**Apis mellifera 409126 (Ras-related protein Rab-2)**

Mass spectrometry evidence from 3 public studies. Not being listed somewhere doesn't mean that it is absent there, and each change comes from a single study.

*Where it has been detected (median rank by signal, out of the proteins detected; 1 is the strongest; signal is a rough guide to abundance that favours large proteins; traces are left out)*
• sperm — rank 150 of 3400 (1 study)
• venom — rank 210 of 450 (1 study)
• whole body — rank 510 of 1700 (1 study)